# BT_0256 Phage protein in Bacteroides thetaiotaomicron

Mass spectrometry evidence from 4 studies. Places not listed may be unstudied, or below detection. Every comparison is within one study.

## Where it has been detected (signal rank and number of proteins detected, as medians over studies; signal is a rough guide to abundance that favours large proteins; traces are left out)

- cultured cells (Bacteroides thetaiotaomicron with Agathobacter rectalis) | no. 200 of 2000 (1 study)
- cultured cells | no. 570 of 1900 (4 studies, 200 to 820)

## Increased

- Bacteroides thetaiotaomicron VPI-5482 cultures in minimal medium | mucin vs glucose as sole carbon source | 1.9-fold (n=3)